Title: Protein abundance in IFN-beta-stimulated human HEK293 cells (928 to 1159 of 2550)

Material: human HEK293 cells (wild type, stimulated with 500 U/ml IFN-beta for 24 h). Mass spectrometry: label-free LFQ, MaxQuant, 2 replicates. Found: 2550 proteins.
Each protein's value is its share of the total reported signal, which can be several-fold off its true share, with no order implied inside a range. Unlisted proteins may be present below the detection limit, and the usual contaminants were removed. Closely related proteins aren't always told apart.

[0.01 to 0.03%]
  ABCF1 – ATP-binding cassette sub-family F member 1
  ACSL3 – Fatty acid CoA ligase Acsl3
  ACTR1B – Beta-centractin
  AGK – Acylglycerol kinase, mitochondrial
  AGPS – Alkyldihydroxyacetonephosphate synthase, peroxisomal
  AIMP1 – Aminoacyl tRNA synthase complex-interacting multifunctional protein 1
  AK3 – GTP:AMP phosphotransferase AK3, mitochondrial
  AKAP12 – A-kinase anchor protein 12
  AKR7A2 – Aflatoxin B1 aldehyde reductase member 2
  ALDH16A1 – Aldehyde dehydrogenase family 16 member A1
  ANXA1 – Annexin A1
  ANXA7 – Annexin A7
  AP1B1 – AP-1 complex subunit beta-1
  AP3B1 – AP-3 complex subunit beta-1
  AP3M1 – AP-3 complex subunit mu-1
  ATP6V1B2 – V-type proton ATPase subunit B, brain isoform
  ATXN10 – Ataxin-10
  BANF1 – Barrier-to-autointegration factor
  BRIX1 – Ribosome biogenesis protein BRX1 homolog
  BZW1 – eIF5-mimic protein 2
  BZW2 – eIF5-mimic protein 1
  CALD1 – Caldesmon
  CALU – Calumenin
  CBX5 – Chromobox protein homolog 5
  CCDC47 – PAT complex subunit CCDC47
  CD276 – CD276 antigen
  CD81 – CD81 antigen
  CEBPZ – CCAAT/enhancer-binding protein zeta
  CHCHD3 – MICOS complex subunit MIC19
  CHD4 – Chromodomain-helicase-DNA-binding protein 4
  CLIC4 – Chloride intracellular channel protein 4
  CLINT1 – Clathrin interactor 1
  CNP – 2',3'-cyclic-nucleotide 3'-phosphodiesterase
  COPB2 – Coatomer subunit beta'
  COPS4 – COP9 signalosome complex subunit 4
  COPZ1 – Coatomer subunit zeta-1
  CRK – Adapter molecule crk
  CRKL – Crk-like protein
  CSNK2B – Casein kinase II subunit beta
  CTNNA1 – Catenin alpha-1
  CTSD – Cathepsin D
  CTTN – Src substrate cortactin
  CYB5B – Cytochrome b5 type B
  CYB5R1 – NADH-cytochrome b5 reductase 1
  CYFIP1 – Cytoplasmic FMR1-interacting protein 1
  CZIB – CXXC motif containing zinc binding protein
  DAP3 – Small ribosomal subunit protein mS29
  DCXR – L-xylulose reductase
  DDX18 – ATP-dependent RNA helicase DDX18
  DDX19A – ATP-dependent RNA helicase DDX19A
  DDX23 – Probable ATP-dependent RNA helicase DDX23
  DENR – Density-regulated protein
  DKC1 – H/ACA ribonucleoprotein complex subunit DKC1
  DLAT – Dihydrolipoyllysine-residue acetyltransferase component of pyruvate dehydrogenase complex, mitochondrial
  DPP9 – Dipeptidyl peptidase 9
  DPYSL5 – Dihydropyrimidinase-related protein 5
  DSG2 – Desmoglein-2
  DSP – Desmoplakin
  DYNC2H1 – Cytoplasmic dynein 2 heavy chain 1
  DYNLT1 – Dynein light chain Tctex-type 1
  ECHDC1 – Ethylmalonyl-CoA decarboxylase
  EDC4 – Enhancer of mRNA-decapping protein 4
  EIF1AX/EIF1AY – Eukaryotic translation initiation factor 1A, X-chromosomal
  EIF2AK2 – Interferon-induced, double-stranded RNA-activated protein kinase
  EIF3H – Eukaryotic translation initiation factor 3 subunit H
  EIF3J – Eukaryotic translation initiation factor 3 subunit J
  EIF3M – Eukaryotic translation initiation factor 3 subunit M
  EIF4G2 – Eukaryotic translation initiation factor 4 gamma 2
  EIF5B – Eukaryotic translation initiation factor 5B
  EIF6 – Eukaryotic translation initiation factor 6
  ELAC2 – Zinc phosphodiesterase ELAC protein 2
  EMD – Emerin
  EPB41L3 – Band 4.1-like protein 3
  ERLIN2 – Erlin-2
  ERO1A – ERO1-like protein alpha
  ERP44 – Endoplasmic reticulum resident protein 44
  FAH – Fumarylacetoacetase
  FAM98A – Protein FAM98A
  FAM98B – Protein FAM98B
  FDXR – NADPH:adrenodoxin oxidoreductase, mitochondrial
  FERMT2 – Fermitin family homolog 2
  FH – Fumarate hydratase, mitochondrial
  FKBP8 – Peptidyl-prolyl cis-trans isomerase FKBP8
  FLNC – Filamin-C
  FTSJ3 – pre-rRNA 2'-O-ribose RNA methyltransferase FTSJ3
  GAA – Lysosomal alpha-glucosidase
  GFPT1 – Glutamine--fructose-6-phosphate aminotransferase [isomerizing] 1
  GLMN – Glomulin
  GNAI3 – Guanine nucleotide-binding protein G(i) subunit alpha-3
  GNS – N-acetylglucosamine-6-sulfatase
  GPD2 – Glycerol-3-phosphate dehydrogenase, mitochondrial
  GPS1 – COP9 signalosome complex subunit 1
  GPX1 – Glutathione peroxidase 1
  HCFC1 – Host cell factor 1
  HDDC2 – 5'-deoxynucleotidase HDDC2
  HEXA – Beta-hexosaminidase subunit alpha
  HGS – Hepatocyte growth factor-regulated tyrosine kinase substrate
  HIBADH – 3-hydroxyisobutyrate dehydrogenase, mitochondrial
  HIGD2A – HIG1 domain family member 2A, mitochondrial
  HK1 – Hexokinase-1
  HSD17B12 – Very-long-chain 3-oxoacyl-CoA reductase
  HUWE1 – E3 ubiquitin-protein ligase HUWE1
  IDE – Insulin-degrading enzyme
  IDH3B – Isocitrate dehydrogenase [NAD] subunit beta, mitochondrial
  IGF2R – Cation-independent mannose-6-phosphate receptor
  IPO4 – Importin-4
  IRGQ – Immunity-related GTPase family Q protein
  ISOC1 – Isochorismatase domain-containing protein 1
  JUP – Junction plakoglobin
  KCTD12 – BTB/POZ domain-containing protein KCTD12
  KPNA4 – Importin subunit alpha-3
  KPNA6/KPNA5 – Importin subunit alpha-7
  LASP1 – LIM and SH3 domain protein 1
  LIMA1 – LIM domain and actin-binding protein 1
  MAP2K2 – Dual specificity mitogen-activated protein kinase kinase 2
  MAP2K4 – Dual specificity mitogen-activated protein kinase kinase 4
  MAP4 – Microtubule-associated protein 4
  MSI2 – RNA-binding protein Musashi homolog 2
  MTAP – S-methyl-5'-thioadenosine phosphorylase
  MTHFD1L – Monofunctional C1-tetrahydrofolate synthase, mitochondrial
  MTX2 – Metaxin-2
  NAA15 – N-alpha-acetyltransferase 15, NatA auxiliary subunit
  NANS – N-acetylneuraminate-9-phosphate synthase
  NCAPD2 – Condensin complex subunit 1
  NCAPG – Condensin complex subunit 3
  NCKAP1 – Nck-associated protein 1
  NDUFA13 – NADH dehydrogenase [ubiquinone] 1 alpha subcomplex subunit 13
  NOLC1 – Nucleolar and coiled-body phosphoprotein 1
  NSUN2 – RNA cytosine C(5)-methyltransferase NSUN2
  NTPCR – Cancer-related nucleoside-triphosphatase
  NUDT21 – Cleavage and polyadenylation specificity factor subunit 5
  NUMA1 – Nuclear mitotic apparatus protein 1
  NUP133 – Nuclear pore complex protein Nup133
  NUP210 – Nuclear pore membrane glycoprotein 210
  NUP62 – Nuclear pore glycoprotein p62
  NUP93 – Nuclear pore complex protein Nup93
  OXCT1 – Succinyl-CoA:3-ketoacid coenzyme A transferase 1, mitochondrial
  PAK1 – Serine/threonine-protein kinase PAK 1
  PAPOLA – Poly(A) polymerase alpha
  PDCD4 – Programmed cell death protein 4
  PDCL3 – Phosducin-like protein 3
  PDHB – Pyruvate dehydrogenase E1 component subunit beta, mitochondrial
  PES1 – Pescadillo homolog
  PFDN2 – Prefoldin subunit 2
  PFDN6 – Prefoldin subunit 6
  PGP – Glycerol-3-phosphate phosphatase
  PITPNA – Phosphatidylinositol transfer protein alpha isoform
  PITPNB – Phosphatidylinositol transfer protein beta isoform
  PITRM1 – Presequence protease, mitochondrial
  PNN – Pinin
  PPP1CB – Serine/threonine-protein phosphatase PP1-beta catalytic subunit
  PPP2R2A – Serine/threonine-protein phosphatase 2A 55 kDa regulatory subunit B alpha isoform
  PPP2R5D – Serine/threonine-protein phosphatase 2A 56 kDa regulatory subunit delta isoform
  PRPF40A – Pre-mRNA-processing factor 40 homolog A
  PRPS2 – Ribose-phosphate pyrophosphokinase 2
  PRPSAP1 – Phosphoribosyl pyrophosphate synthase-associated protein 1
  PSMD10 – 26S proteasome non-ATPase regulatory subunit 10
  PTPA – Serine/threonine-protein phosphatase 2A activator
  PYGL – Glycogen phosphorylase, liver form
  QKI – KH domain-containing RNA-binding protein QKI
  RAB11B/RAB11A – Ras-related protein Rab-11B
  RAB14 – Ras-related protein Rab-14
  RAB23 – Ras-related protein Rab-23
  RANBP2 – E3 SUMO-protein ligase RanBP2
  RANBP3 – Ran-binding protein 3
  RBM4 – RNA-binding protein 4
  RBX1 – E3 ubiquitin-protein ligase RBX1
  RNASEH2A – Ribonuclease H2 subunit A
  RPS27L – Ribosomal protein eS27-like
  RPS6KA3 – Ribosomal protein S6 kinase alpha-3
  RRM2 – Ribonucleoside-diphosphate reductase subunit M2
  RTN4 – Reticulon-4
  S100A13 – Protein S100-A13
  SAMM50 – Sorting and assembly machinery component 50 homolog
  SBDS – Ribosome maturation protein SBDS
  SCAF4 – SR-related and CTD-associated factor 4
  SCFD1 – Sec1 family domain-containing protein 1
  SCP2 – Sterol carrier protein 2
  SCRN1 – Secernin-1
  SEC13 – Protein SEC13 homolog
  SEC61B – Protein transport protein Sec61 subunit beta
  SEC63 – Translocation protein SEC63 homolog
  SF1 – Splicing factor 1
  SF3A2 – Splicing factor 3A subunit 2
  SH3BGRL3 – SH3 domain-binding glutamic acid-rich-like protein 3
  SKIC8 – Superkiller complex protein 8
  SLC25A10 – Mitochondrial dicarboxylate carrier
  SLC25A13 – Electrogenic aspartate/glutamate antiporter SLC25A13, mitochondrial
  SMAD2 – Mothers against decapentaplegic homolog 2
  SMARCC2 – SWI/SNF complex subunit SMARCC2
  SMC1A – Structural maintenance of chromosomes protein 1A
  SMC4 – Structural maintenance of chromosomes protein 4
  SMCHD1 – Structural maintenance of chromosomes flexible hinge domain-containing protein 1
  SMS – Spermine synthase
  SNAP23 – Synaptosomal-associated protein 23
  SNRNP40 – U5 small nuclear ribonucleoprotein 40 kDa protein
  SNRNP70 – U1 small nuclear ribonucleoprotein 70 kDa
  SNX9 – Sorting nexin-9
  SPAG9 – C-Jun-amino-terminal kinase-interacting protein 4
  SRM – Spermidine synthase
  SRP54 – Signal recognition particle subunit SRP54
  SRPK1 – SRSF protein kinase 1
  SRRT – Serrate RNA effector molecule homolog
  SRSF11 – Serine/arginine-rich splicing factor 11
  SRSF5 – Serine/arginine-rich splicing factor 5
  STAT3 – Signal transducer and activator of transcription 3
  STUB1 – E3 ubiquitin-protein ligase CHIP
  SUCLG1 – Succinate--CoA ligase [ADP/GDP-forming] subunit alpha, mitochondrial
  SUPT5H – Transcription elongation factor SPT5
  SURF4 – Surfeit locus protein 4
  SYAP1 – Synapse-associated protein 1
  TBCD – Tubulin-specific chaperone D
  TFG – Protein TFG
  TIMM44 – Mitochondrial import inner membrane translocase subunit TIM44
  TPD52 – Tumor protein D52
  TPD52L2 – Tumor protein D54
  TRIM25 – E3 ubiquitin/ISG15 ligase TRIM25
  TRIP13 – Pachytene checkpoint protein 2 homolog
  TTLL12 – Tubulin--tyrosine ligase-like protein 12
  TYMS – Thymidylate synthase
  UBE2I – SUMO-conjugating enzyme UBC9
  UBE2K – Ubiquitin-conjugating enzyme E2 K
  UBE2O – (E3-independent) E2 ubiquitin-conjugating enzyme
  UBLCP1 – Ubiquitin-like domain-containing CTD phosphatase 1
  UBQLN1 – Ubiquilin-1
  UMPS – Uridine 5'-monophosphate synthase
  USP9X – Ubiquitin carboxyl-terminal hydrolase 9X
  VAPB – Vesicle-associated membrane protein-associated protein B/C
  VPS29 – Vacuolar protein sorting-associated protein 29
  WBP11 – WW domain-binding protein 11
  XPNPEP1 – Xaa-Pro aminopeptidase 1
  ZFR – Zinc finger RNA-binding protein